IFT57 – Intraflagellar transport protein 57, Chlamydomonas reinhardtii

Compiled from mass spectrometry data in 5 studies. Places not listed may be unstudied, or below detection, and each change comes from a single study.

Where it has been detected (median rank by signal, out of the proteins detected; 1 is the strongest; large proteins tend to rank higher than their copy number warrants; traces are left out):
- cultured cells — rank 1800 of 7100 (3 studies, 1400 to 3100)

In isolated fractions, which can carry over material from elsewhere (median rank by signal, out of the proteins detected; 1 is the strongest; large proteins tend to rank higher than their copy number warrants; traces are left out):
- flagella, membrane and matrix — rank 110 of 560 (1 study)

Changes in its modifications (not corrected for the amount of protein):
- S464 phosphorylation (Q2XQY7): Chlamydomonas reinhardtii cells grown photoautotrophically in TP medium (strains CC-124, CC-125 and CC-4375 IFT46::YFP) | high light for 24 h vs normal light | 1.6x lower (n=12)